Caenorhabditis elegans Y32H12A.7 – ABC1 domain-containing protein

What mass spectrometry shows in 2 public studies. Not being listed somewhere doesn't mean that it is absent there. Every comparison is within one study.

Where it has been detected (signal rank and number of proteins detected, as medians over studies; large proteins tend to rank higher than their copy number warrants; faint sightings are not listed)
gonad [rank 1600 of 2500 (1 study)]
whole body [rank 3400 of 5300 (1 study)]

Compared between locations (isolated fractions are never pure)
Caenorhabditis elegans; gonad vs intestine, single-worm tissue: 5.5-fold higher (n=6)